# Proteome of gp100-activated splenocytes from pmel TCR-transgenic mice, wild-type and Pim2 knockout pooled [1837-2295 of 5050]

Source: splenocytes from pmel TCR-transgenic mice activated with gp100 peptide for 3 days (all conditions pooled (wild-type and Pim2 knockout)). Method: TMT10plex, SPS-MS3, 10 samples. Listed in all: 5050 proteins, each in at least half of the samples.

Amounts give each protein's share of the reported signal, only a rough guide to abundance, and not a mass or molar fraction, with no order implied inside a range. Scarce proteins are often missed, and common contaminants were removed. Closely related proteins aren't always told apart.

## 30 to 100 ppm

| Gene | Protein |
| --- | --- |
| Aatf | Protein AATF |
| Acat2 | Acetyl-CoA acetyltransferase, cytosolic |
| Acbd3 | Golgi resident protein GCP60 |
| Acot2/Acot1 | Acyl-coenzyme A thioesterase 2, mitochondrial |
| Acsf2 | Medium-chain acyl-CoA ligase ACSF2, mitochondrial |
| Actr10 | Actin-related protein 10 |
| Adar | Double-stranded RNA-specific adenosine deaminase |
| Adnp | Activity-dependent neuroprotector homeobox protein |
| Agfg1 | Arf-GAP domain and FG repeat-containing protein 1 |
| Agk | Acylglycerol kinase, mitochondrial |
| Ak4 | Adenylate kinase 4, mitochondrial |
| Akna | Microtubule organization protein AKNA |
| Akr1c13 | Aldo-keto reductase family 1 member C13 |
| Akt1 | RAC-alpha serine/threonine-protein kinase |
| Aldh16a1 | Aldehyde dehydrogenase family 16 member A1 |
| Alkbh5 | RNA demethylase ALKBH5 |
| Anapc1 | Anaphase-promoting complex subunit 1 |
| Anapc5 | Anaphase-promoting complex subunit 5 |
| Ap2s1 | AP-2 complex subunit sigma |
| Ap3d1 | AP-3 complex subunit delta-1 |
| Appl1 | DCC-interacting protein 13-alpha |
| Arf5 | ADP-ribosylation factor 5 |
| Arfgap2 | ADP-ribosylation factor GTPase-activating protein 2 |
| Arfip1 | Arfaptin-1 |
| Arih2 | E3 ubiquitin-protein ligase ARIH2 |
| Arl1 | ADP-ribosylation factor-like protein 1 |
| Arl8b | ADP-ribosylation factor-like protein 8B |
| Armc6 | Armadillo repeat-containing protein 6 |
| Armt1 | Damage-control phosphatase ARMT1 |
| Arpc5l | Actin-related protein 2/3 complex subunit 5-like protein |
| Arrb1 | Beta-arrestin-1 |
| Ash2l | Set1/Ash2 histone methyltransferase complex subunit ASH2 |
| Asl | Argininosuccinate lyase |
| Asrgl1 | Isoaspartyl peptidase/L-asparaginase |
| Atg3 | Ubiquitin-like-conjugating enzyme ATG3 |
| Atm | Serine-protein kinase ATM |
| Atp11b | Phospholipid-transporting ATPase IF |
| Atp2a3 | Sarcoplasmic/endoplasmic reticulum calcium ATPase 3 |
| Atp2b1 | Plasma membrane calcium-transporting ATPase 1 |
| Atp5f1e | ATP synthase F(1) complex subunit epsilon, mitochondrial |
| Atp5if1 | ATPase inhibitor, mitochondrial |
| Atp5mf | ATP synthase F(0) complex subunit f, mitochondrial |
| Atp6v1g1 | V-type proton ATPase subunit G 1 |
| Bach2 | Transcription regulator protein BACH2 |
| Bag1 | BAG family molecular chaperone regulator 1 |
| Basp1 | Brain acid soluble protein 1 |
| Bcas2 | Pre-mRNA-splicing factor SPF27 |
| Bmi1 | Polycomb complex protein BMI-1 |
| Bola1 | BolA-like protein 1 |
| Bop1 | Ribosome biogenesis protein BOP1 |
| Brd2 | Bromodomain-containing protein 2 |
| Carhsp1 | Calcium-regulated heat stable protein 1 |
| Cbl | E3 ubiquitin-protein ligase CBL |
| Cc2d1b | Coiled-coil and C2 domain-containing protein 1B |
| Ccdc186 | Coiled-coil domain-containing protein 186 |
| Ccdc43 | Coiled-coil domain-containing protein 43 |
| Ccdc9 | Coiled-coil domain-containing protein 9 |
| Ccm2 | Cerebral cavernous malformations protein 2 homolog |
| Ccnh | Cyclin-H |
| Ccnt1 | Cyclin-T1 |
| Ccz1 | Vacuolar fusion protein CCZ1 homolog |
| Cd2ap | CD2-associated protein |
| Cd44 | CD44 antigen |
| Cd48 | CD48 antigen |
| Cdk13 | Cyclin-dependent kinase 13 |
| Cdk2 | Cyclin-dependent kinase 2 |
| Cdkn2aip | CDKN2A-interacting protein |
| Cebpz | CCAAT/enhancer-binding protein zeta |
| Cfdp1 | Craniofacial development protein 1 |
| Champ1 | Chromosome alignment-maintaining phosphoprotein 1 |
| Chchd4 | Mitochondrial intermembrane space import and assembly protein 40 |
| Chmp1a | Charged multivesicular body protein 1a |
| Chtf18 | Chromosome transmission fidelity protein 18 homolog |
| Cip2a | Protein CIP2A |
| Cirbp | Cold-inducible RNA-binding protein |
| Cisd1 | CDGSH iron-sulfur domain-containing protein 1 |
| Cltb | Clathrin light chain B |
| Cnot10 | CCR4-NOT transcription complex subunit 10 |
| Cnot6l | CCR4-NOT transcription complex subunit 6-like |
| Cnot7 | CCR4-NOT transcription complex subunit 7 |
| Cnpy2 | Protein canopy homolog 2 |
| Copg2 | Coatomer subunit gamma-2 |
| Coro2a | Coronin-2A |
| Cox17 | Cytochrome c oxidase copper chaperone |
| Cox7c | Cytochrome c oxidase subunit 7C, mitochondrial |
| Cpox | Oxygen-dependent coproporphyrinogen-III oxidase, mitochondrial |
| Creld2 | Protein disulfide isomerase Creld2 |
| Crocc | Rootletin |
| Ctc1 | CST complex subunit CTC1 |
| Ctsb | Cathepsin B |
| Cul4a | Cullin-4A |
| Custos | Protein CUSTOS |
| Cwc15 | Spliceosome-associated protein CWC15 homolog |
| Cwc22 | Pre-mRNA-splicing factor CWC22 homolog |
| Cwc27 | Spliceosome-associated protein CWC27 homolog |
| Cwf19l1 | CWF19-like protein 1 |
| Dap3 | Small ribosomal subunit protein mS29 |
| Dbr1 | Lariat debranching enzyme |
| Dbt | Lipoamide acyltransferase component of branched-chain alpha-keto acid dehydrogenase complex, mitochondrial |
| Dctn3 | Dynactin subunit 3 |
| Ddi2 | Protein DDI1 homolog 2 |
| Ddx18 | ATP-dependent RNA helicase DDX18 |
| Ddx20 | Probable ATP-dependent RNA helicase DDX20 |
| Ddx27 | Probable ATP-dependent RNA helicase DDX27 |
| Ddx47 | Probable ATP-dependent RNA helicase DDX47 |
| Dffa | DNA fragmentation factor subunit alpha |
| Dgkz | Diacylglycerol kinase zeta |
| Dhx58 | ATP-dependent RNA helicase DHX58 |
| Dhx8 | ATP-dependent RNA helicase DHX8 |
| Diablo | Diablo IAP-binding mitochondrial protein |
| Dis3l2 | DIS3-like exonuclease 2 |
| Dnaaf5 | Dynein axonemal assembly factor 5 |
| Dnajc10 | DnaJ homolog subfamily C member 10 |
| Dnajc11 | DnaJ homolog subfamily C member 11 |
| Dpf2 | Zinc finger protein ubi-d4 |
| Dph5 | Diphthine methyl ester synthase |
| Dpp9 | Dipeptidyl peptidase 9 |
| Dstn | Destrin |
| Dtymk | Thymidylate kinase |
| Dus2 | tRNA-dihydrouridine(20) synthase [NAD(P)+]-like |
| Ech1 | Delta(3,5)-Delta(2,4)-dienoyl-CoA isomerase, mitochondrial |
| Echdc1 | Ethylmalonyl-CoA decarboxylase |
| Ehmt1 | Histone-lysine N-methyltransferase EHMT1 |
| Eif2b4 | Translation initiation factor eIF2B subunit delta |
| Elac2 | Zinc phosphodiesterase ELAC protein 2 |
| Elp3 | Elongator complex protein 3 |
| Emd | Emerin |
| Eml2 | Echinoderm microtubule-associated protein-like 2 |
| Erbin | Erbin |
| Esyt2 | Extended synaptotagmin-2 |
| Etfdh | Electron transfer flavoprotein-ubiquinone oxidoreductase, mitochondrial |
| Ets1 | Protein C-ets-1 |
| Exoc1 | Exocyst complex component 1 |
| Exosc10 | Exosome complex component 10 |
| Exosc4 | Exosome complex component RRP41 |
| Ezh2 | Histone-lysine N-methyltransferase EZH2 |
| Faf2 | FAS-associated factor 2 |
| Fam114a2 | Protein FAM114A2 |
| Fam98a | Protein FAM98A |
| Fgfr1op2 | FGFR1 oncogene partner 2 homolog |
| Fli1 | Friend leukemia integration 1 transcription factor |
| Fxr1 | RNA-binding protein FXR1 |
| Gabpa | GA-binding protein alpha chain |
| Gabpb1 | GA-binding protein subunit beta-1 |
| Gak | Cyclin-G-associated kinase |
| Galnt7 | N-acetylgalactosaminyltransferase 7 |
| Gbe1 | 1,4-alpha-glucan-branching enzyme |
| Ghitm | Growth hormone-inducible transmembrane protein |
| Gid8 | Glucose-induced degradation protein 8 homolog |
| Gimap1 | GTPase IMAP family member 1 |
| Gins4 | DNA replication complex GINS protein SLD5 |
| Gmip | GEM-interacting protein |
| Gmppb | Mannose-1-phosphate guanylyltransferase catalytic subunit beta |
| Gnai3 | Guanine nucleotide-binding protein G(i) subunit alpha-3 |
| Gng2 | Guanine nucleotide-binding protein G(I)/G(S)/G(O) subunit gamma-2 |
| Gnpnat1 | Glucosamine 6-phosphate N-acetyltransferase |
| Gorasp2 | Golgi reassembly-stacking protein 2 |
| Gphn | Gephyrin |
| Grcc10 | Protein C10 |
| Gsk3a | Glycogen synthase kinase-3 alpha |
| Gtf2b | Transcription initiation factor IIB |
| Gtpbp4 | GTP-binding protein 4 |
| Gyg1 | Glycogenin-1 |
| H2-Aa | H-2 class II histocompatibility antigen, A-U alpha chain |
| Hagh | Hydroxyacylglutathione hydrolase, mitochondrial |
| Haus5 | HAUS augmin-like complex subunit 5 |
| Hccs | Holocytochrome c-type synthase |
| Hdac3 | Histone deacetylase 3 |
| Hells | Lymphocyte-specific helicase |
| Helz2 | 3'-5' exoribonuclease HELZ2 |
| Hibadh | 3-hydroxyisobutyrate dehydrogenase, mitochondrial |
| Hibch | 3-hydroxyisobutyryl-CoA hydrolase, mitochondrial |
| Hirip3 | HIRA-interacting protein 3 |
| Hmox2 | Heme oxygenase 2 |
| Hp1bp3 | Heterochromatin protein 1-binding protein 3 |
| Hspa4l | Heat shock 70 kDa protein 4L |
| Ifi35 | Interferon-induced 35 kDa protein homolog |
| Ighm | Immunoglobulin heavy constant mu |
| Igkc | Immunoglobulin kappa constant |
| Ikbkb | Inhibitor of nuclear factor kappa-B kinase subunit beta |
| Inpp1 | Inositol polyphosphate 1-phosphatase |
| Ints1 | Integrator complex subunit 1 |
| IntS13 | Integrator complex subunit 13 |
| Ints14 | Integrator complex subunit 14 |
| Ints3 | Integrator complex subunit 3 |
| Ints6 | Integrator complex subunit 6 |
| Isoc1 | Isochorismatase domain-containing protein 1 |
| Itgb1 | Integrin beta-1 |
| Jakmip1 | Janus kinase and microtubule-interacting protein 1 |
| Jpt2 | Jupiter microtubule associated homolog 2 |
| Kdm3b | Lysine-specific demethylase 3B |
| Kif20b | Kinesin-like protein KIF20B |
| Kpna4 | Importin subunit alpha-3 |
| Lactb2 | Endoribonuclease LACTB2 |
| Lamtor1 | Ragulator complex protein LAMTOR1 |
| Lamtor2 | Ragulator complex protein LAMTOR2 |
| Larp4b | La-related protein 4B |
| Las1l | Ribosomal biogenesis protein LAS1L |
| Lgals3bp | Galectin-3-binding protein |
| Ly75 | Lymphocyte antigen 75 |
| Lyar | Cell growth-regulating nucleolar protein |
| Madd | MAP kinase-activating death domain protein |
| Map4k1 | Mitogen-activated protein kinase kinase kinase kinase 1 |
| Map4k4 | Mitogen-activated protein kinase kinase kinase kinase 4 |
| Mapkapk2 | MAP kinase-activated protein kinase 2 |
| Marcksl1 | MARCKS-related protein |
| Mcu | Calcium uniporter protein, mitochondrial |
| Mdc1 | Mediator of DNA damage checkpoint protein 1 |
| Mfap1b/Mfap1a | Microfibrillar-associated protein 1B |
| Mia3 | Transport and Golgi organization protein 1 homolog |
| Mlh1 | DNA mismatch repair protein Mlh1 |
| Mmab | Corrinoid adenosyltransferase MMAB |
| Mogs | Mannosyl-oligosaccharide glucosidase |
| Morc3 | MORC family CW-type zinc finger protein 3 |
| Mpst | 3-mercaptopyruvate sulfurtransferase |
| Mre11 | Double-strand break repair protein MRE11 |
| Mrpl1 | Large ribosomal subunit protein uL1m |
| Mrpl13 | Large ribosomal subunit protein uL13m |
| Mrpl15 | Large ribosomal subunit protein uL15m |
| Mrpl22 | Large ribosomal subunit protein uL22m |
| Mrpl24 | Large ribosomal subunit protein uL24m |
| Mrpl39 | Large ribosomal subunit protein mL39 |
| Mrpl44 | Large ribosomal subunit protein mL44 |
| Mrpl53 | Large ribosomal subunit protein mL53 |
| Mrps26 | Small ribosomal subunit protein mS26 |
| Mrps30 | Large ribosomal subunit protein mL65 |
| Mrps5 | Small ribosomal subunit protein uS5m |
| Mrps9 | Small ribosomal subunit protein uS9m |
| Msi2 | RNA-binding protein Musashi homolog 2 |
| Msto1 | Protein misato homolog 1 |
| Mta1 | Metastasis-associated protein MTA1 |
| Mtch2 | Mitochondrial carrier homolog 2 |
| Mtor | Serine/threonine-protein kinase mTOR |
| Mtpap | Poly(A) RNA polymerase, mitochondrial |
| Mycbp2 | E3 ubiquitin-protein ligase MYCBP2 |
| Myo18a | Unconventional myosin-XVIIIa |
| Nab2 | NGFI-A-binding protein 2 |
| Nae1 | NEDD8-activating enzyme E1 regulatory subunit |
| Naxe | NAD(P)H-hydrate epimerase |
| Nbeal2 | Neurobeachin-like protein 2 |
| Ncapg2 | Condensin-2 complex subunit G2 |
| Ncoa5 | Nuclear receptor coactivator 5 |
| Ncor1 | Nuclear receptor corepressor 1 |
| Ncstn | Nicastrin |
| Ndufa2 | NADH dehydrogenase [ubiquinone] 1 alpha subcomplex subunit 2 |
| Ndufa5 | NADH dehydrogenase [ubiquinone] 1 alpha subcomplex subunit 5 |
| Ndufa7 | NADH dehydrogenase [ubiquinone] 1 alpha subcomplex subunit 7 |
| Ndufa8 | NADH dehydrogenase [ubiquinone] 1 alpha subcomplex subunit 8 |
| Ndufab1 | Acyl carrier protein, mitochondrial |
| Ndufc2 | NADH dehydrogenase [ubiquinone] 1 subunit C2 |
| Ndufs4 | NADH dehydrogenase [ubiquinone] iron-sulfur protein 4, mitochondrial |
| Ndufs6 | NADH dehydrogenase [ubiquinone] iron-sulfur protein 6, mitochondrial |
| Nedd4 | E3 ubiquitin-protein ligase NEDD4 |
| Nedd8 | Ubiquitin-like protein NEDD8 |
| Nek9 | Serine/threonine-protein kinase Nek9 |
| Nelfa | Negative elongation factor A |
| Nelfb | Negative elongation factor B |
| Nfatc2 | Nuclear factor of activated T-cells, cytoplasmic 2 |
| Nfu1 | NFU1 iron-sulfur cluster scaffold homolog, mitochondrial |
| Ngly1 | Peptide-N(4)-(N-acetyl-beta-glucosaminyl)asparagine amidase |
| Nhp2 | H/ACA ribonucleoprotein complex subunit 2 |
| Nipsnap3b | Protein NipSnap homolog 3B |
| Nisch | Nischarin |
| Nit2 | Omega-amidase NIT2 |
| Nln | Neurolysin, mitochondrial |
| Noc2l | Nucleolar complex protein 2 homolog |
| Nop2 | 28S rRNA (cytosine-C(5))-methyltransferase |
| Nrbp1 | Nuclear receptor-binding protein |
| Nrf1 | Nuclear respiratory factor 1 |
| Nsd2 | Histone-lysine N-methyltransferase NSD2 |
| Nt5c2 | Cytosolic purine 5'-nucleotidase |
| Ntan1 | Protein N-terminal asparagine amidohydrolase |
| Nudcd3 | NudC domain-containing protein 3 |
| Nudt2 | Bis(5'-nucleosyl)-tetraphosphatase [asymmetrical] |
| Nup35 | Nucleoporin NUP35 |
| Oas3 | 2'-5'-oligoadenylate synthase 3 |
| Pafah1b2 | Platelet-activating factor acetylhydrolase IB subunit alpha2 |
| Pals2 | Protein PALS2 |
| Papola | Poly(A) polymerase alpha |
| Parp2 | Poly [ADP-ribose] polymerase 2 |
| Paxbp1 | PAX3- and PAX7-binding protein 1 |
| Pbrm1 | Protein polybromo-1 |
| Pc | Pyruvate carboxylase, mitochondrial |
| Pcca | Propionyl-CoA carboxylase alpha chain, mitochondrial |
| Pcm1 | Pericentriolar material 1 protein |
| Pdcd10 | Programmed cell death protein 10 |
| Pdcd11 | Protein RRP5 homolog |
| Pdhx | Pyruvate dehydrogenase protein X component, mitochondrial |
| Pdpk1 | 3-phosphoinositide-dependent protein kinase 1 |
| Pef1 | Peflin |
| Pelp1 | Proline-, glutamic acid- and leucine-rich protein 1 |
| Pfdn5 | Prefoldin subunit 5 |
| Pgam5 | Serine/threonine-protein phosphatase PGAM5, mitochondrial |
| Pgm2 | Phosphopentomutase |
| Pgp | Glycerol-3-phosphate phosphatase |
| Phf5a | PHD finger-like domain-containing protein 5A |
| Phrf1 | PHD and RING finger domain-containing protein 1 |
| Picalm | Phosphatidylinositol-binding clathrin assembly protein |
| Pik3r4 | Phosphoinositide 3-kinase regulatory subunit 4 |
| Pin1 | Peptidyl-prolyl cis-trans isomerase NIMA-interacting 1 |
| Pip4k2a | Phosphatidylinositol 5-phosphate 4-kinase type-2 alpha |
| Pip4k2c | Phosphatidylinositol 5-phosphate 4-kinase type-2 gamma |
| Pitpnc1 | Cytoplasmic phosphatidylinositol transfer protein 1 |
| Plekha2 | Pleckstrin homology domain-containing family A member 2 |
| Plin3 | Perilipin-3 |
| Pmvk | Phosphomevalonate kinase |
| Polr2i | DNA-directed RNA polymerase II subunit RPB9 |
| Polr2l | DNA-directed RNA polymerases I, II, and III subunit RPABC5 |
| Ppie | Peptidyl-prolyl cis-trans isomerase E |
| Ppif | Peptidyl-prolyl cis-trans isomerase F, mitochondrial |
| Ppih | Peptidyl-prolyl cis-trans isomerase H |
| Ppil4 | Peptidyl-prolyl cis-trans isomerase-like 4 |
| Ppip5k2 | Inositol hexakisphosphate and diphosphoinositol-pentakisphosphate kinase 2 |
| Ppm1b | Protein phosphatase 1B |
| Ppp2r5a | Serine/threonine-protein phosphatase 2A 56 kDa regulatory subunit alpha isoform |
| Preb | Guanine nucleotide-exchange factor SEC12 |
| Prim2 | DNA primase large subunit |
| Prpf38b | Pre-mRNA-splicing factor 38B |
| Prpsap1 | Phosphoribosyl pyrophosphate synthase-associated protein 1 |
| Psd4 | PH and SEC7 domain-containing protein 4 |
| Psmd9 | 26S proteasome non-ATPase regulatory subunit 9 |
| Psmg4 | Proteasome assembly chaperone 4 |
| Psph | Phosphoserine phosphatase |
| Ptcd3 | Small ribosomal subunit protein mS39 |
| Ptpn23 | Tyrosine-protein phosphatase non-receptor type 23 |
| Ptpn7 | Tyrosine-protein phosphatase non-receptor type 7 |
| Pts | 6-pyruvoyl tetrahydrobiopterin synthase |
| Pwp1 | Periodic tryptophan protein 1 homolog |
| Pxn | Paxillin |
| Rab18 | Ras-related protein Rab-18 |
| Rab1b | Ras-related protein Rab-1B |
| Rabgap1 | Rab GTPase-activating protein 1 |
| Rabl6 | Rab-like protein 6 |
| Rasal3 | RAS protein activator like-3 |
| Rassf2 | Ras association domain-containing protein 2 |
| Rassf5 | Ras association domain-containing protein 5 |
| Rbbp5 | Retinoblastoma-binding protein 5 |
| Rbm19 | Probable RNA-binding protein 19 |
| Rbm27 | RNA-binding protein 27 |
| Rbm42 | RNA-binding protein 42 |
| Rbm7 | RNA-binding protein 7 |
| Rbpj | Recombining binding protein suppressor of hairless |
| Rbx1 | E3 ubiquitin-protein ligase RBX1 |
| Rdh11 | Retinol dehydrogenase 11 |
| Rel | Proto-oncogene c-Rel |
| Rer1 | Protein RER1 |
| Rexo2 | Oligoribonuclease, mitochondrial |
| Rgs10 | Regulator of G-protein signaling 10 |
| Rgs3 | Regulator of G-protein signaling 3 |
| Rif1 | Telomere-associated protein RIF1 |
| Ripk1 | Receptor-interacting serine/threonine-protein kinase 1 |
| Ripk3 | Receptor-interacting serine/threonine-protein kinase 3 |
| Rnaseh2b | Ribonuclease H2 subunit B |
| Rngtt | mRNA-capping enzyme |
| Rpl14 | Large ribosomal subunit protein eL14 |
| Rpl19 | Large ribosomal subunit protein eL19 |
| Rpl22l1 | Ribosomal protein eL22-like 1 |
| Rpl35 | Large ribosomal subunit protein uL29 |
| Rpl37 | Large ribosomal subunit protein eL37 |
| Rprd2 | Regulation of nuclear pre-mRNA domain-containing protein 2 |
| Rps29 | Small ribosomal subunit protein uS14 |
| Rps6ka1 | Ribosomal protein S6 kinase alpha-1 |
| Rragb | Ras-related GTP-binding protein B |
| Rras2 | Ras-related protein R-Ras2 |
| Rrm2 | Ribonucleoside-diphosphate reductase subunit M2 |
| Rsu1 | Ras suppressor protein 1 |
| Rttn | Rotatin |
| S100a6 | Protein S100-A6 |
| Sars2 | Serine--tRNA ligase, mitochondrial |
| Scaf4 | SR-related and CTD-associated factor 4 |
| Scpep1 | Retinoid-inducible serine carboxypeptidase |
| Sec13 | Protein SEC13 homolog |
| Selenoh | Selenoprotein H |
| Setx | Probable helicase senataxin |
| Sf3a2 | Splicing factor 3A subunit 2 |
| Sh3glb1 | Endophilin-B1 |
| Sh3glb2 | Endophilin-B2 |
| Slu7 | Pre-mRNA-splicing factor SLU7 |
| Smap2 | Stromal membrane-associated protein 2 |
| Smarcb1 | SWI/SNF-related matrix-associated actin-dependent regulator of chromatin subfamily B member 1 |
| Smarcd2 | SWI/SNF-related matrix-associated actin-dependent regulator of chromatin subfamily D member 2 |
| Snx9 | Sorting nexin-9 |
| Srek1 | Splicing regulatory glutamine/lysine-rich protein 1 |
| Srpk2 | SRSF protein kinase 2 |
| Srprb | Signal recognition particle receptor subunit beta |
| Srsf4 | Serine/arginine-rich splicing factor 4 |
| Ssr3 | Translocon-associated protein subunit gamma |
| Ssu72 | RNA polymerase II subunit A C-terminal domain phosphatase SSU72 |
| Stam2 | Signal transducing adapter molecule 2 |
| Stat2 | Signal transducer and activator of transcription 2 |
| Stim1 | Stromal interaction molecule 1 |
| Stk24 | Serine/threonine-protein kinase 24 |
| Stk39 | STE20/SPS1-related proline-alanine-rich protein kinase |
| Stn1 | CST complex subunit STN1 |
| Strn | Striatin |
| Surf6 | Surfeit locus protein 6 |
| Synj1 | Synaptojanin-1 |
| Synrg | Synergin gamma |
| Taok3 | Serine/threonine-protein kinase TAO3 |
| Tbcb | Tubulin-folding cofactor B |
| Tbce | Tubulin-specific chaperone E |
| Tbl1xr1 | F-box-like/WD repeat-containing protein TBL1XR1 |
| Tbl2 | Transducin beta-like protein 2 |
| Tbrg4 | FAST kinase domain-containing protein 4 |
| Tecr | Very-long-chain enoyl-CoA reductase |
| Tfam | Transcription factor A, mitochondrial |
| Tgm2 | Protein-glutamine gamma-glutamyltransferase 2 |
| Thoc2 | THO complex subunit 2 |
| Tiprl | TIP41-like protein |
| Tmed2 | Transmembrane emp24 domain-containing protein 2 |
| Tnpo3 | Transportin-3 |
| Toe1 | Target of EGR1 protein 1 |
| Tomm22 | Mitochondrial import receptor subunit TOM22 homolog |
| Tomm40 | Mitochondrial import receptor subunit TOM40 homolog |
| Tp53bp1 | TP53-binding protein 1 |
| Traf6 | TNF receptor-associated factor 6 |
| Triap1 | TP53-regulated inhibitor of apoptosis 1 |
| Trim21 | E3 ubiquitin-protein ligase TRIM21 |
| Trim25 | E3 ubiquitin/ISG15 ligase TRIM25 |
| Trim33 | E3 ubiquitin-protein ligase TRIM33 |
| Trim34a/Trim34b | E3 ubiquitin-protein ligase TRIM34A |
| Trip12 | E3 ubiquitin-protein ligase TRIP12 |
| Trir | Telomerase RNA component interacting RNase |
| Trmt5 | tRNA (guanine(37)-N(1))-methyltransferase |
| Trrap | Transformation/transcription domain-associated protein |
| Ttc33 | Tetratricopeptide repeat protein 33 |
| Ttc4 | Tetratricopeptide repeat protein 4 |
| Tubg1/Tubg2 | Tubulin gamma-1 chain |
| Txn2 | Thioredoxin, mitochondrial |
| Tyms | Thymidylate synthase |
| Ubr7 | Putative E3 ubiquitin-protein ligase UBR7 |
| Ubxn1 | UBX domain-containing protein 1 |
| Ubxn6 | UBX domain-containing protein 6 |
| Ufd1 | Ubiquitin recognition factor in ER-associated degradation protein 1 |
| Ugdh | UDP-glucose 6-dehydrogenase |
| Urod | Uroporphyrinogen decarboxylase |
| Usf1 | Upstream stimulatory factor 1 |
| Usp25 | Ubiquitin carboxyl-terminal hydrolase 25 |
| Usp48 | Ubiquitin carboxyl-terminal hydrolase 48 |
| Usp8 | Ubiquitin carboxyl-terminal hydrolase 8 |
| Utp14a | U3 small nucleolar RNA-associated protein 14 homolog A |
| Utp18 | U3 small nucleolar RNA-associated protein 18 homolog |
| Utp4 | U3 small nucleolar RNA-associated protein 4 homolog |
| Vps33b | Vacuolar protein sorting-associated protein 33B |
| Vps53 | Vacuolar protein sorting-associated protein 53 homolog |
| Vrk1 | Serine/threonine-protein kinase VRK1 |
| Vta1 | Vacuolar protein sorting-associated protein VTA1 homolog |
| Washc4 | WASH complex subunit 4 |
| Wdr55 | WD repeat-containing protein 55 |
| Wdr76 | WD repeat-containing protein 76 |
| Wrnip1 | ATPase WRNIP1 |
| Wtap | Pre-mRNA-splicing regulator WTAP |
| Xpot | Exportin-T |
| Ythdf1 | YTH domain-containing family protein 1 |
| Zc3h14 | Zinc finger CCCH domain-containing protein 14 |
| Zcchc8 | Zinc finger CCHC domain-containing protein 8 |
| Znf638 | Zinc finger protein 638 |
| Zw10 | Centromere/kinetochore protein zw10 homolog |
| Zzef1 | Zinc finger ZZ-type and EF-hand domain-containing protein 1 |